Title: Mus musculus Sh3pxd2a (SH3 and PX domain-containing protein 2A)

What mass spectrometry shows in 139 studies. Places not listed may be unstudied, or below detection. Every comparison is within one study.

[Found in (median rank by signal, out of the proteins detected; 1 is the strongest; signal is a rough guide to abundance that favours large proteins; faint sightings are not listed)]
  CLU177 cells  no. 800 of 4100 (1 study)
  tendon  no. 650 of 2300 (1 study)
  cancer-associated fibroblasts  no. 1500 of 5500 (1 study)
  visceral adipose tissue  no. 2000 of 8700 (1 study)
  cortical neurons  no. 1800 of 7000 (2 studies, 1100 to 2400)
  right ventricle  no. 1600 of 4900 (1 study)
  ML-1 cells  no. 1900 of 7000 (1 study)
  pancreatic islets  no. 2200 of 8500 (2 studies, 740 to 3700)
  subcutaneous adipose tissue  no. 2300 of 8700 (1 study)
  bEnd.3 cells  no. 2100 of 5300 (2 studies, 2000 to 2300)
  tenocytes  no. 2300 of 6200 (1 study)
  NIH-3T3 cells  no. 2400 of 6200 (4 studies, 2100 to 3900)
  skin fibroblasts  no. 2200 of 5400 (1 study)
  subcutaneous white adipose tissue  no. 2600 of 6900 (2 studies, 2400 to 2700)
  embryonic fibroblasts  no. 2600 of 6900 (12 studies, middle half 1900 to 3500)
  fibroblasts  no. 2800 of 7900 (1 study)
  dorsal root ganglion  no. 3000 of 8800 (2 studies, 1400 to 4600)
  sciatic nerve  no. 2600 of 6400 (3 studies, 1000 to 2800)
  B16-F10 cells  no. 2800 of 7400 (1 study)
  brown adipose tissue  no. 2600 of 6300 (2 studies, 2000 to 3200)
  epididymal white adipose tissue  no. 2600 of 6100 (2 studies, 2100 to 3100)
  striatum  no. 3100 of 7800 (3 studies, 2000 to 4200)
  MIN6 cells  no. 3200 of 8300 (1 study)
  muscle stem cells  no. 3000 of 6900 (1 study)
  MH22a cells  no. 3100 of 6300 (1 study)
  lung fibroblasts  no. 3300 of 7100 (1 study)
  kidney  no. 3500 of 7900 (3 studies, 1100 to 4600)
  bone marrow-derived macrophages  no. 3200 of 6500 (3 studies, 1700 to 3600)
  brain  no. 3600 of 7600 (5 studies, 2900 to 4800)
  cerebral cortex  no. 3600 of 7600 (2 studies, 2900 to 4200)
  prefrontal cortex  no. 3300 of 6400 (1 study)
  T cells  no. 3400 of 6800 (2 studies, 2600 to 4300)
  anterior presomitic mesoderm  no. 3700 of 7800 (1 study)
  iKras PDAC cells  no. 3100 of 5100 (1 study)
  pericytes  no. 3000 of 5000 (1 study)
  microglia  no. 3500 of 6100 (6 studies, 1400 to 4500)
  somites  no. 3900 of 7800 (1 study)
  cultured hippocampal neurons  no. 2900 of 4400 (1 study)
  hippocampus  no. 3600 of 6700 (7 studies, 1700 to 5300)
  adipose tissue  no. 3600 of 6500 (1 study)
  CGR8 cells  no. 3600 of 6000 (1 study)
  podocytes  no. 4100 of 7400 (1 study)
  liver  no. 3800 of 6500 (11 studies, middle half 3000 to 4700)
  lung  no. 3900 of 6600 (9 studies, middle half 3200 to 4200)
  B cells  no. 4000 of 7000 (2 studies, 3000 to 5000)
  C2C12 cells  no. 4100 of 7200 (1 study)
  mini-oocytes  no. 3800 of 6000 (1 study)
  thalamus  no. 4700 of 8800 (1 study)
  glomeruli  no. 5000 of 9700 (1 study)
  spinal cord  no. 4500 of 6900 (1 study)
  gonadal adipose tissue  no. 4400 of 6400 (1 study)
  CD4+ T cells  no. 4600 of 7100 (1 study)
  pancreas  no. 4900 of 7900 (1 study)
  IMG microglial cells  no. 4900 of 7700 (2 studies, 4800 to 5000)
  spleen  no. 5100 of 8300 (5 studies, 2400 to 5900)
  embryonic stem cells  no. 4700 of 7000 (2 studies, 3800 to 5700)
  posterior presomitic mesoderm  no. 4900 of 7400 (1 study)
  spermatogonia  no. 4900 of 7300 (1 study)
  embryo head  no. 5000 of 7400 (1 study)
  gonadal white adipocytes  no. 5300 of 7600 (1 study)
  thoracic aorta  no. 5500 of 7900 (1 study)
  primary neurons  no. 6000 of 9200 (1 study)
  spinal cord macrophages  no. 5800 of 8400 (1 study)

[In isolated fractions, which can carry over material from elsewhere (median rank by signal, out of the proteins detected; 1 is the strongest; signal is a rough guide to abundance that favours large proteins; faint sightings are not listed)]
  cerebral cortex, synaptoneurosomes  no. 2500 of 8600 (1 study)

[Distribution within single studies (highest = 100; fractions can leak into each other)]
  dorsal spinal cord 100, sciatic nerve 75, paw skin 38, dorsal root ganglion 34
  hippocampus 100, frontal cortex 90, olfactory bulb 78, striatum 68, down to cerebellum 31
  fractions of 4T1 cells: motile vesicles 100, blebbisomes 18, 2800 g pellet 14, large extracellular vesicles 6, down to small extracellular vesicles 6

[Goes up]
  TLR9 ligand added vs none, in wild-type B cells stimulated with anti-IgM and anti-CD40, in splenic CD23+ B cells from mice, purified and stimulated in vitro: 1.6-fold (n=4)
  TLR9 ligand added vs none, in Rock1 knockout B cells stimulated with anti-IgM and anti-CD40, in splenic CD23+ B cells from mice, purified and stimulated in vitro: 1.7-fold (n=4)
  Compound 27 Elovl1 inhibitor (7 days) vs vehicle, in membrane fraction of bone marrow cells from INR leukemic mice co-cultured with bone marrow endothelial cells: 1.7-fold (n=3)
  Lsd1 knockout vs wild type, in mouse CCE embryonic stem cells: 1.3-fold (n=4)
  NPLC0393 vs no NPLC0393, both with CCl4, in liver of male C57BL/6 mice: 1.5-fold (n=3)
  32 °C vs 37 °C, both in 350 mOsm/l medium, in quiescent primary lung fibroblasts from mice, grown to confluence in culture: 1.4-fold (n=2)
  valinomycin vs vehicle, in mouse NIH-3T3 fibroblasts: 3.9-fold (n=3)
  postnatal day 15 vs day 10, in oocytes isolated from mouse ovaries: 1.9-fold (n=6)

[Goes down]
  LPS and IL-4 (24 h) vs naive, in CD19+ B cells sorted from lymph nodes of adult C57BL/6 mice: 3.1-fold (n=3)
  anti-CD40 (40 h) vs naive, in B cells purified from lymph nodes of adult C57BL/6 mice: 2.5-fold (n=3)
  anti-CD40 + IL-4 (40 h) vs naive, in B cells purified from lymph nodes of adult C57BL/6 mice: 8.4-fold (n=3)
  anti-IgM + anti-CD40 (40 h) vs naive, in B cells purified from lymph nodes of adult C57BL/6 mice: 6.8-fold (n=3)
  anti-IgM + IL-4 (40 h) vs naive, in B cells purified from lymph nodes of adult C57BL/6 mice: 8.3-fold (n=3)
  high-fat diet vs normal chow diet, in interscapular brown adipose tissue of mice: 1.5-fold (n=4)
  sorafenib vs DMSO, in C2C12 mouse myotubes: 2.3-fold (n=3)
  CD3/CD28 stimulation for 48 h vs not stimulated, Foxk1 knockout, in CD8+ T cells from wild-type mice: 2.9-fold (n=4)
  oxaliplatin (25 uM, 48 h) vs vehicle, in cultured dorsal root ganglion explants of adult wild-type mice: 1.5-fold (n=4)
  CYLD-deficient vs wild-type, day 4 of reprogramming, in mouse embryonic fibroblasts and early iPSC colonies during reprogramming with Yamanaka factors: 1.9-fold (n=3)
  day 3 vs day 0 of reprogramming, wild-type, in mouse embryonic fibroblasts and early iPSC colonies during reprogramming with Yamanaka factors: 1.7-fold (n=3)
  Clpp knockout vs control, both with non-targeting siRNA, in immortalized mouse embryonic fibroblasts: quantified only in control (n=3)
  Lonp1 siRNA knockdown (48 h) vs non-targeting siRNA, in immortalized mouse embryonic fibroblasts: quantified only in control (n=3)
  Clpp knockout plus Lonp1 knockdown vs control, in immortalized mouse embryonic fibroblasts: quantified only in control (n=3)
  wild-type LSD1 rescue vs Lsd1 knockout, in mouse CCE embryonic stem cells: 1.3-fold (n=4)
  Foxn1 overexpression vs GFP control, both in hypoxia, in cultured mouse keratinocytes co-cultured with dermal fibroblasts: 1.6-fold
  advanced NASH (fibrotic) vs normal, in liver of mice: 1.6-fold (n=8)
  beta-cell Vps41 knockout vs floxed control, in pancreatic islets of female mice: 2.1-fold (n=3)
  24 h 2D culture of primary hepatocytes vs whole liver, in primary hepatocytes isolated from liver of adult male C57BL/6NTac mice and 2D-cultured vs liver of adult male C57BL/6NTac mice: quantified only in Liver (n=8)

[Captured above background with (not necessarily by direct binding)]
  PSD95 turboID vs no turboID, in streptavidin pull-downs of biotinylated proteins from mouse cortical neurons: 3.7-fold (n=2)

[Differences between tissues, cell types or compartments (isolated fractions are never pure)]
  MoVes vs small EVs, in extracellular vesicles from mouse 4T1 breast cancer cells: 19-fold higher (n=3)
  MoVes vs large EVs, in extracellular vesicles from mouse 4T1 breast cancer cells: 14-fold higher (n=3)
  cerebellum vs frontal cortex, in Mus musculus: 2.9-fold lower (n=8)
  dorsal spinal cord vs dorsal root ganglia, in Mus musculus: 3-fold higher (n=6)
  kidney vs brain, in Mus musculus: 1.7-fold lower (n=2)
  kidney vs liver, ZT4, in Mus musculus nuclear extract: 2.9-fold higher (n=3)
  lung vs liver, ZT10, in Mus musculus nuclear extract: 2.6-fold higher (n=3)
  nucleus vs cytosol, in mouse neural stem cells: 1.5-fold higher (n=4)

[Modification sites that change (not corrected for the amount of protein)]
  S1007 phosphorylation (O89032): insulin (100 nM, 10 min) vs no insulin, in control cells, in mouse 3T3-L1 adipocytes differentiated in culture: quantified only in control insulin (n=6)
  S1007 phosphorylation (O89032): insulin (100 nM, 10 min) vs no insulin, in dexamethasone-treated cells, in mouse 3T3-L1 adipocytes differentiated in culture: 2.1-fold higher (n=4)
  S1007 phosphorylation (O89032): dexamethasone vs untreated, both insulin-stimulated, in mouse 3T3-L1 adipocytes differentiated in culture: 3.2-fold higher (n=4)
  S1007 phosphorylation (O89032): norepinephrine (30 min) vs untreated, in isolated pancreatic islets of mice: 1.3-fold lower (n=3)
  S1008 phosphorylation (O89032): chronic insulin vs untreated, both insulin-stimulated, in mouse 3T3-L1 adipocytes differentiated in culture: 2-fold lower (n=4)
  S1008 phosphorylation (O89032): dexamethasone vs untreated, both insulin-stimulated, in mouse 3T3-L1 adipocytes differentiated in culture: 1.7-fold higher (n=4)
  S1008 phosphorylation (O89032): chronic insulin vs untreated, both unstimulated, in mouse 3T3-L1 adipocytes differentiated in culture: 1.9-fold lower (n=4)
  S1008 phosphorylation (O89032): dexamethasone vs untreated, both unstimulated, in mouse 3T3-L1 adipocytes differentiated in culture: 2.2-fold higher (n=4)
  S1008 phosphorylation (O89032): quizartinib (24 h) vs untreated, in mouse Ba/F3 cells expressing FLT3-ITD with the insertion in the juxtamembrane domain: 1.9-fold lower (n=4)
  S1008 phosphorylation (O89032): 72 h of epiblast-like cell induction vs untreated, in mouse embryonic stem cells (E14TG2a) differentiated towards epiblast-like cells: 4.3-fold lower (n=4)
  S1008 phosphorylation (O89032): day 3 vs day 1 after plating, Erk1 R84H, in mouse NIH3T3 cell clones stably expressing human Erk1: 4.1-fold lower (n=3)
  S1029 phosphorylation (O89032): insulin (100 nM, 10 min) vs no insulin, in control cells, in mouse 3T3-L1 adipocytes differentiated in culture: 1.7-fold higher (n=6)
  S1029 phosphorylation (O89032): insulin (100 nM, 10 min) vs no insulin, in MPQ-treated cells, in mouse 3T3-L1 adipocytes differentiated in culture: 1.8-fold higher (n=4)
  S1029 phosphorylation (O89032): insulin (100 nM, 10 min) vs no insulin, in antimycin A-treated cells, in mouse 3T3-L1 adipocytes differentiated in culture: 1.6-fold higher (n=4)
  S1029 phosphorylation (O89032): chronic insulin vs untreated, both insulin-stimulated, in mouse 3T3-L1 adipocytes differentiated in culture: 2.3-fold lower (n=4); this study has 3 more such comparisons
  S1029 phosphorylation (O89032): quizartinib (1.5 h) vs untreated, in mouse Ba/F3 cells expressing FLT3-ITD with the insertion in the juxtamembrane domain: 4.2-fold lower (n=4)
  S1029 phosphorylation (O89032): quizartinib (24 h) vs untreated, in mouse Ba/F3 cells expressing FLT3-ITD with the insertion in the juxtamembrane domain: 5.9-fold lower (n=4)
  S1029 phosphorylation (O89032): day 3 vs day 1 after plating, Erk1 R84H, in mouse NIH3T3 cell clones stably expressing human Erk1: 2.8-fold lower (n=3)
  S1029 phosphorylation (O89032): BVD-523 vs no inhibitor, wild-type Erk1, day 3, in mouse NIH3T3 cell clones stably expressing human Erk1: 4.1-fold lower (n=3)
  S1029 phosphorylation (O89032): Fgfr2 lacking exon 18 overexpression vs GFP, in mouse NMuMG mammary epithelial cells stably expressing the indicated construct: quantified only in Fgfr2-dE18 (n=4)
  S1029 phosphorylation (O89032): Fgfr2 lacking exon 18 fused to Bicc1 vs full-length Fgfr2 fused to Bicc1, in mouse NMuMG mammary epithelial cells stably expressing the indicated construct: 2.9-fold higher (n=3)
  S1034 phosphorylation (O89032): BCNU and auranofin (2 h) vs untreated, both without insulin, in 3T3-L1 adipocytes differentiated in culture from fibroblasts: 2.4-fold lower (n=4)
  S1034 phosphorylation (O89032): BCNU and auranofin (2 h) vs untreated, both stimulated with insulin, in 3T3-L1 adipocytes differentiated in culture from fibroblasts: 2.7-fold lower (n=4)
  S1034 phosphorylation (O89032): insulin (100 nM, 10 min) vs no insulin, in control cells, in mouse 3T3-L1 adipocytes differentiated in culture: 2.8-fold lower (n=6)
  S1034 phosphorylation (O89032): insulin (100 nM, 10 min) vs no insulin, in TNF-treated cells, in mouse 3T3-L1 adipocytes differentiated in culture: 2.2-fold lower (n=4)
  S1034 phosphorylation (O89032): insulin (100 nM, 10 min) vs no insulin, in MPQ-treated cells, in mouse 3T3-L1 adipocytes differentiated in culture: 1.8-fold lower (n=4)
  S1034 phosphorylation (O89032): insulin (100 nM, 10 min) vs no insulin, in antimycin A-treated cells, in mouse 3T3-L1 adipocytes differentiated in culture: 2-fold lower (n=4); this study has 3 more such comparisons
  S1034 phosphorylation (O89032): HBSS starvation (1 h) vs fed DMEM, in ULK1-re-expressing cells, in ULK1/ULK2 double knockout mouse embryonic fibroblasts: 1.9-fold lower (n=5)
  S1034 phosphorylation (O89032): 1 h of epiblast-like cell induction vs untreated, in mouse embryonic stem cells (E14TG2a) differentiated towards epiblast-like cells: 6.4-fold lower (n=4)
  S1034 phosphorylation (O89032): 24 h of epiblast-like cell induction vs untreated, in mouse embryonic stem cells (E14TG2a) differentiated towards epiblast-like cells: 3.2-fold lower (n=4)
  S1047 phosphorylation (O89032): insulin (100 nM, 10 min) vs no insulin, in control cells, in mouse 3T3-L1 adipocytes differentiated in culture: 2.3-fold higher (n=6)
  S1047 phosphorylation (O89032): insulin (100 nM, 10 min) vs no insulin, in dexamethasone-treated cells, in mouse 3T3-L1 adipocytes differentiated in culture: 2.5-fold higher (n=4)
  S1047 phosphorylation (O89032): insulin (100 nM, 10 min) vs no insulin, in MPQ-treated cells, in mouse 3T3-L1 adipocytes differentiated in culture: 2.3-fold higher (n=4)
  S1047 phosphorylation (O89032): chronic insulin vs untreated, both insulin-stimulated, in mouse 3T3-L1 adipocytes differentiated in culture: 3-fold lower (n=4)
  S1047 phosphorylation (O89032): TNF vs untreated, both insulin-stimulated, in mouse 3T3-L1 adipocytes differentiated in culture: 1.5-fold lower (n=4)
  S1047 phosphorylation (O89032): day 3 vs day 1 after plating, wild-type Erk1, in mouse NIH3T3 cell clones stably expressing human Erk1: 3.4-fold lower (n=3)
  S1047 phosphorylation (O89032): day 3 vs day 1 after plating, Erk1 R84S, in mouse NIH3T3 cell clones stably expressing human Erk1: 2.6-fold lower (n=3)
  S1047 phosphorylation (O89032): Fgfr2 lacking exon 18 overexpression vs GFP, in mouse NMuMG mammary epithelial cells stably expressing the indicated construct: 3.9-fold higher (n=4)
  S1047 phosphorylation (O89032): Fgfr2 lacking exon 18 fused to Bicc1 vs full-length Fgfr2 fused to Bicc1, in mouse NMuMG mammary epithelial cells stably expressing the indicated construct: 2.1-fold higher (n=3)
  S405 phosphorylation (O89032): BCNU and auranofin (2 h) vs untreated, both stimulated with insulin, in 3T3-L1 adipocytes differentiated in culture from fibroblasts: 3.5-fold lower (n=4)
  S405 phosphorylation (O89032): insulin (100 nM, 10 min) vs no insulin, in control cells, in mouse 3T3-L1 adipocytes differentiated in culture: 1.8-fold lower (n=6)
  S405 phosphorylation (O89032): dexamethasone vs untreated, both insulin-stimulated, in mouse 3T3-L1 adipocytes differentiated in culture: 2.8-fold higher (n=4)
  S405 phosphorylation (O89032): enalapril and metoprolol vs saline, in sham-operated mice, in left ventricle tissue of adult mice: 2.5-fold higher (n=6)
  S419 phosphorylation (O89032): dexamethasone vs untreated, both insulin-stimulated, in mouse 3T3-L1 adipocytes differentiated in culture: 6.9-fold higher (n=4)
  S419 phosphorylation (O89032): antimycin A vs untreated, both insulin-stimulated, in mouse 3T3-L1 adipocytes differentiated in culture: 8.5-fold higher (n=4)
  S419 phosphorylation (O89032): dexamethasone vs untreated, both unstimulated, in mouse 3T3-L1 adipocytes differentiated in culture: 7-fold higher (n=4)
  S419 phosphorylation (O89032): antimycin A vs untreated, both unstimulated, in mouse 3T3-L1 adipocytes differentiated in culture: 8.4-fold higher (n=4)
  S420 phosphorylation (O89032): BCNU and auranofin (2 h) vs untreated, both without insulin, in 3T3-L1 adipocytes differentiated in culture from fibroblasts: 2.9-fold lower (n=4)
  S420 phosphorylation (O89032): BCNU and auranofin (2 h) vs untreated, both stimulated with insulin, in 3T3-L1 adipocytes differentiated in culture from fibroblasts: 2.7-fold lower (n=4)
  S420 phosphorylation (O89032): insulin (100 nM, 10 min) vs no insulin, in control cells, in mouse 3T3-L1 adipocytes differentiated in culture: 1.7-fold lower (n=6)
  S420 phosphorylation (O89032): dexamethasone vs untreated, both insulin-stimulated, in mouse 3T3-L1 adipocytes differentiated in culture: 1.8-fold higher (n=4)
  S420 phosphorylation (O89032): antimycin A vs untreated, both unstimulated, in mouse 3T3-L1 adipocytes differentiated in culture: 1.8-fold lower (n=4)
  S420 phosphorylation (O89032): quizartinib (24 h) vs untreated, in mouse Ba/F3 cells expressing FLT3-ITD with the insertion in the juxtamembrane domain: 1.7-fold lower (n=4)
  S420 phosphorylation (O89032): 72 h of epiblast-like cell induction vs untreated, in mouse embryonic stem cells (E14TG2a) differentiated towards epiblast-like cells: 8.1-fold lower (n=4)
  S420 phosphorylation (O89032): 32 °C vs 37 °C, both in 350 mOsm/l medium, in quiescent primary lung fibroblasts from mice, grown to confluence in culture: 1.8-fold higher (n=2)
  S420 phosphorylation (O89032): day 3 vs day 1 after plating, Erk1 R84H, in mouse NIH3T3 cell clones stably expressing human Erk1: 2.7-fold lower (n=3)
  S514 phosphorylation (O89032): Fgfr2 lacking exon 18 vs full-length Fgfr2, in mouse NMuMG mammary epithelial cells stably expressing the indicated construct: 1.9-fold higher (n=4)
  S514 phosphorylation (O89032): Fgfr2 lacking exon 18 fused to Bicc1 vs full-length Fgfr2 fused to Bicc1, in mouse NMuMG mammary epithelial cells stably expressing the indicated construct: 1.7-fold higher (n=3)
  S546 phosphorylation (O89032): insulin stimulation vs no insulin, both untreated, in 3T3-L1 adipocytes differentiated in culture from fibroblasts: 3-fold higher (n=4)
  S546 phosphorylation (O89032): insulin (100 nM, 10 min) vs no insulin, in control cells, in mouse 3T3-L1 adipocytes differentiated in culture: 3.4-fold higher (n=6)
  S546 phosphorylation (O89032): insulin (100 nM, 10 min) vs no insulin, in dexamethasone-treated cells, in mouse 3T3-L1 adipocytes differentiated in culture: 2.8-fold higher (n=4)
  S546 phosphorylation (O89032): insulin (100 nM, 10 min) vs no insulin, in TNF-treated cells, in mouse 3T3-L1 adipocytes differentiated in culture: 1.8-fold higher (n=4)
  S546 phosphorylation (O89032): insulin (100 nM, 10 min) vs no insulin, in MPQ-treated cells, in mouse 3T3-L1 adipocytes differentiated in culture: 3.9-fold higher (n=4); this study has 4 more such comparisons
  S546 phosphorylation (O89032): quizartinib (1.5 h) vs untreated, in mouse Ba/F3 cells expressing FLT3-ITD with the insertion in the juxtamembrane domain: 2-fold lower (n=4)
  S546 phosphorylation (O89032): quizartinib (24 h) vs untreated, in mouse Ba/F3 cells expressing FLT3-ITD with the insertion in the juxtamembrane domain: 4.8-fold lower (n=4)
  S546 phosphorylation (O89032): 72 h of epiblast-like cell induction vs untreated, in mouse embryonic stem cells (E14TG2a) differentiated towards epiblast-like cells: 5.7-fold lower (n=4)
  S546 phosphorylation (O89032): 32 °C vs 37 °C, both in 350 mOsm/l medium, in quiescent primary lung fibroblasts from mice, grown to confluence in culture: 1.5-fold higher (n=2)
  S546 phosphorylation (O89032): full-length Fgfr2 overexpression vs GFP, in mouse NMuMG mammary epithelial cells stably expressing the indicated construct: 1.9-fold higher (n=4)
  S546 phosphorylation (O89032): Fgfr2 lacking exon 18 overexpression vs GFP, in mouse NMuMG mammary epithelial cells stably expressing the indicated construct: 4.2-fold higher (n=4)
  S546 phosphorylation (O89032): Fgfr2 lacking exon 18 vs full-length Fgfr2, in mouse NMuMG mammary epithelial cells stably expressing the indicated construct: 2.2-fold higher (n=4)
  S546 phosphorylation (O89032): Fgfr2 lacking exon 18 fused to Bicc1 vs full-length Fgfr2 fused to Bicc1, in mouse NMuMG mammary epithelial cells stably expressing the indicated construct: 1.7-fold higher (n=3)
  S592 phosphorylation (O89032): chronic insulin vs untreated, both insulin-stimulated, in mouse 3T3-L1 adipocytes differentiated in culture: 1.7-fold lower (n=4)
  S592 phosphorylation (O89032): 32 °C vs 37 °C, both in 350 mOsm/l medium, in quiescent primary lung fibroblasts from mice, grown to confluence in culture: 1.8-fold higher (n=2)
  S592 phosphorylation (O89032): Fgfr2 lacking exon 18 overexpression vs GFP, in mouse NMuMG mammary epithelial cells stably expressing the indicated construct: 1.6-fold higher (n=4)
  S592 phosphorylation (O89032): Fgfr2 lacking exon 18 vs full-length Fgfr2, in mouse NMuMG mammary epithelial cells stably expressing the indicated construct: 1.8-fold higher (n=4)
  S592 phosphorylation (O89032): Fgfr2 lacking exon 18 fused to Bicc1 vs full-length Fgfr2 fused to Bicc1, in mouse NMuMG mammary epithelial cells stably expressing the indicated construct: 1.6-fold higher (n=3)
  S596 phosphorylation (O89032): insulin stimulation vs no insulin, both untreated, in 3T3-L1 adipocytes differentiated in culture from fibroblasts: 2.1-fold lower (n=4)
  S641 phosphorylation (O89032): 4OHT induction of cRAF-ErT2 (2 h) vs non-induced, both with DMSO, in Erk1-knockout, Erk2-null mouse embryonic stem cells expressing analogue-sensitive Erk2 Q103A and inducible cRAF-ErT2: 1.4-fold lower (n=3)
  S643 phosphorylation (O89032): chronic insulin vs untreated, both insulin-stimulated, in mouse 3T3-L1 adipocytes differentiated in culture: 2.1-fold lower (n=4)
  S643 phosphorylation (O89032): chronic insulin vs untreated, both unstimulated, in mouse 3T3-L1 adipocytes differentiated in culture: 2.1-fold lower (n=4)
  S643 phosphorylation (O89032): 4OHT induction of cRAF-ErT2 (2 h) vs non-induced, both with DMSO, in Erk1-knockout, Erk2-null mouse embryonic stem cells expressing analogue-sensitive Erk2 Q103A and inducible cRAF-ErT2: 1.6-fold lower (n=3)
  S656 phosphorylation (O89032): day 3 vs day 1 after plating, wild-type Erk1, in mouse NIH3T3 cell clones stably expressing human Erk1: 3.3-fold lower (n=3)
  S721 phosphorylation (O89032): insulin stimulation vs no insulin, both untreated, in 3T3-L1 adipocytes differentiated in culture from fibroblasts: 2.1-fold higher (n=4)
  S721 phosphorylation (O89032): insulin (100 nM, 10 min) vs no insulin, in control cells, in mouse 3T3-L1 adipocytes differentiated in culture: 3-fold higher (n=6)
  S721 phosphorylation (O89032): insulin (100 nM, 10 min) vs no insulin, in TNF-treated cells, in mouse 3T3-L1 adipocytes differentiated in culture: 2.8-fold higher (n=4)
  S721 phosphorylation (O89032): insulin (100 nM, 10 min) vs no insulin, in MPQ-treated cells, in mouse 3T3-L1 adipocytes differentiated in culture: 3.2-fold higher (n=4)
  S721 phosphorylation (O89032): chronic insulin vs untreated, both insulin-stimulated, in mouse 3T3-L1 adipocytes differentiated in culture: 3-fold lower (n=4); this study has 3 more such comparisons
  S721 phosphorylation (O89032): HBSS starvation (1 h) vs fed DMEM, in ULK1-re-expressing cells, in ULK1/ULK2 double knockout mouse embryonic fibroblasts: 5.4-fold lower (n=5)
  S721 phosphorylation (O89032): BVD-523 vs no inhibitor, Erk1 R84S, day 3, in mouse NIH3T3 cell clones stably expressing human Erk1: 3.5-fold lower (n=3)
  S721 phosphorylation (O89032): Fgfr2 lacking exon 18 vs full-length Fgfr2, in mouse NMuMG mammary epithelial cells stably expressing the indicated construct: quantified only in Fgfr2-dE18 (n=4)
  S721 phosphorylation (O89032): Fgfr2 lacking exon 18 fused to Bicc1 vs full-length Fgfr2 fused to Bicc1, in mouse NMuMG mammary epithelial cells stably expressing the indicated construct: 2.2-fold higher (n=3)
  S721 phosphorylation (O89032): norepinephrine (30 min) vs untreated, in isolated pancreatic islets of mice: 1.4-fold lower (n=3)
  S808 phosphorylation (O89032): insulin (100 nM, 10 min) vs no insulin, in control cells, in mouse 3T3-L1 adipocytes differentiated in culture: 18-fold lower (n=6)
  S812 phosphorylation (O89032): insulin (100 nM, 10 min) vs no insulin, in control cells, in mouse 3T3-L1 adipocytes differentiated in culture: 2.2-fold lower (n=6)
  S812 phosphorylation (O89032): insulin (100 nM, 10 min) vs no insulin, in dexamethasone-treated cells, in mouse 3T3-L1 adipocytes differentiated in culture: 1.7-fold lower (n=4)
  S812 phosphorylation (O89032): insulin (100 nM, 10 min) vs no insulin, in TNF-treated cells, in mouse 3T3-L1 adipocytes differentiated in culture: 2-fold lower (n=4)
  S812 phosphorylation (O89032): insulin (100 nM, 10 min) vs no insulin, in MPQ-treated cells, in mouse 3T3-L1 adipocytes differentiated in culture: 2.3-fold lower (n=4); this study has 2 more such comparisons
  S812 phosphorylation (O89032): 450 mOsm/l medium vs 350 mOsm/l control, both at 37 °C, in quiescent primary lung fibroblasts from mice, grown to confluence in culture: 1.4-fold higher (n=2)
  S812 phosphorylation (O89032): 32 °C vs 37 °C, both in 350 mOsm/l medium, in quiescent primary lung fibroblasts from mice, grown to confluence in culture: 1.8-fold higher (n=2)
  S812 phosphorylation (O89032): Fgfr2 lacking exon 18 overexpression vs GFP, in mouse NMuMG mammary epithelial cells stably expressing the indicated construct: 2-fold higher (n=4)
  S812 phosphorylation (O89032): Fgfr2 lacking exon 18 vs full-length Fgfr2, in mouse NMuMG mammary epithelial cells stably expressing the indicated construct: 1.6-fold higher (n=4)
  S965 phosphorylation (UID41818): 1 Gy X-rays vs unirradiated, 5 min after irradiation, in mouse IB10 embryonic stem cells: 6.1-fold lower (n=6)
  S993 phosphorylation (O89032): dexamethasone vs untreated, both insulin-stimulated, in mouse 3T3-L1 adipocytes differentiated in culture: 2.3-fold higher (n=4)
  S993 phosphorylation (O89032): antimycin A vs untreated, both insulin-stimulated, in mouse 3T3-L1 adipocytes differentiated in culture: 2.9-fold higher (n=4)
  S993 phosphorylation (O89032): dexamethasone vs untreated, both unstimulated, in mouse 3T3-L1 adipocytes differentiated in culture: 3.4-fold higher (n=4)
  S993 phosphorylation (O89032): antimycin A vs untreated, both unstimulated, in mouse 3T3-L1 adipocytes differentiated in culture: 2.5-fold higher (n=4)
  T256 phosphorylation (O89032): dexamethasone vs untreated, both unstimulated, in mouse 3T3-L1 adipocytes differentiated in culture: 2.5-fold higher (n=4)
  T256 phosphorylation (O89032): day 3 vs day 1 after plating, Erk1 R84H, in mouse NIH3T3 cell clones stably expressing human Erk1: 4.7-fold lower (n=3)
  T821 phosphorylation (O89032): dexamethasone vs untreated, both insulin-stimulated, in mouse 3T3-L1 adipocytes differentiated in culture: 2.1-fold higher (n=4)
  T995 phosphorylation (O89032): dexamethasone vs untreated, both insulin-stimulated, in mouse 3T3-L1 adipocytes differentiated in culture: 3.2-fold higher (n=4)
  Y271 phosphotyrosine (O89032): Fgfr2 lacking exon 18 vs full-length Fgfr2, in mouse NMuMG mammary epithelial cells stably expressing the indicated construct: 2.1-fold higher (n=3)